Title: Bcl2l13 Bcl2-like 13, Rattus norvegicus

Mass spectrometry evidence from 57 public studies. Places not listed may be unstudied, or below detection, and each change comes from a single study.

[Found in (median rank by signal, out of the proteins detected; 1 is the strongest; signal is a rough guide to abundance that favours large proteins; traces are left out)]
- left ventricle	rank 1000 of 5400 (1 study)
- R28 cells	rank 920 of 4200 (1 study)
- right ventricle	rank 1100 of 5300 (1 study)
- Sertoli cells	rank 1000 of 4400 (1 study)
- heart	rank 1000 of 4200 (9 studies, middle half 770 to 1800)
- heart left ventricle	rank 1100 of 3300 (4 studies, 570 to 1500)
- NR8383 cells	rank 1400 of 6000 (1 study)
- right atrium	rank 1400 of 5700 (1 study)
- nucleus accumbens	rank 1700 of 5900 (2 studies, 1600 to 1700)
- left atrium	rank 1700 of 5600 (1 study)
- atrial cardiomyocytes	rank 1600 of 4400 (1 study)
- INS-1 cells	rank 1700 of 4600 (1 study)
- INS-1E cells	rank 2600 of 10000 (1 study)
- medial amygdala	rank 1800 of 4500 (1 study)
- cerebral cortex	rank 1700 of 3900 (1 study)
- bone marrow mesenchymal stromal cells	rank 2300 of 7300 (1 study)
- cultured neuronal cells	rank 2100 of 6300 (1 study)
- medial prefrontal cortex	rank 1800 of 4500 (1 study)
- brain	rank 1700 of 3900 (3 studies, 1100 to 2400)
- prostate	rank 1700 of 3900 (1 study)
- cortical neurons	rank 2000 of 4700 (1 study)
- hippocampus	rank 2000 of 4800 (7 studies, 1300 to 2400)
- kidney	rank 2600 of 7300 (3 studies, 1600 to 4000)
- thymus	rank 2000 of 3800 (1 study)
- cardiomyocyte-neuron co-culture	rank 1600 of 2500 (1 study)
- spermatocytes	rank 2200 of 4300 (1 study)
- skeletal muscle	rank 2000 of 3400 (1 study)
- cardiomyocytes	rank 2600 of 5500 (1 study)
- spermatids	rank 2300 of 4200 (1 study)
- neocortex	rank 2100 of 3300 (1 study)
- liver	rank 2400 of 3900 (4 studies, 1900 to 3800)
- kidney tubules	rank 3100 of 5900 (1 study)
- frontal cortex	rank 3200 of 5800 (2 studies, 3100 to 3300)
- submandibular gland	rank 2900 of 4700 (1 study)
- neurointermediate lobe of pituitary	rank 3900 of 7400 (2 studies, 3800 to 3900)
- heart primordium	rank 4600 of 7200 (1 study)
- primitive heart tube	rank 4800 of 7100 (1 study)

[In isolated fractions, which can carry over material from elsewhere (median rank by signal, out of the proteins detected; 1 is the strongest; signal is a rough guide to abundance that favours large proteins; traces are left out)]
- INS-1E cells, membranes	rank 1100 of 9300 (1 study)

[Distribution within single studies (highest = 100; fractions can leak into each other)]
- skeletal muscle 100, kidney 78, lung 36, testis 34
- microvascular fragment spheroids 100, angiotumoroids 71, tumor cell spheroids 46
- fractions of INS-1E cells: membranes 100, whole 32, nucleus 14, cytoplasm 5

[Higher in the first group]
- angiotumoroids of primary rat breast tumor cells co-cultured with adipose-derived microvascular fragments in low-attachment culture vs spheroids of primary rat breast tumor cells grown in low-attachment culture; angiotumoroid (tumor cells plus microvascular fragments) vs tumor cell spheroid: 1.6x (n=4)
- membrane-enriched fraction of rat L6 myoblast cell line differentiated into myotubes; 3 days of differentiation vs undifferentiated myoblasts: 1.9x (n=3)
- membrane-enriched fraction of rat L6 myoblast cell line differentiated into myotubes; 7-day myotubes vs undifferentiated myoblasts: 2.5x (n=3)

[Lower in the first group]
- neonatal rat ventricular myocytes in culture; Tbx18 transduction vs GFP transduction: 1.4x (n=5)

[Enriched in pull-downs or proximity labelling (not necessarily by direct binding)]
- streptavidin pull-downs of pacSph-labelled sphingolipid-protein complexes from Sgpl1-knockout rat Ins1E cells; UV crosslinking vs no UV, after pacSph labelling: 3.6x (n=4, technical repeats)

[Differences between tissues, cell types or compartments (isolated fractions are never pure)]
- femoral bone tissue of rats; defect callus with scaffold vs contralateral bone, diabetic rats, 21 days: 1.6x lower (n=4)
- Rattus norvegicus INS-1E cells; cytoplasm vs total lysate: 7x lower (n=3)
- Rattus norvegicus INS-1E cells; membrane fraction vs total lysate: 2.4x higher (n=3)
- Rattus norvegicus INS-1E cells; nucleus vs total lysate: 2.4x lower (n=3)
- heart tissue of rats; left atrium vs left ventricle: 2x lower (n=3)
- Rattus norvegicus; lung vs kidney: 2.3x lower (n=4)
- heart tissue of rats; right atrium vs right ventricle: 1.8x lower (n=3)
- Rattus norvegicus; testis vs kidney: 2.1x lower (n=4)

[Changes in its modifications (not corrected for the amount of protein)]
- S305 phosphorylation (D3ZT71): differentiated rat L6 myotubes; hyperosmotic stress vs untreated: 1.8x higher (n=3)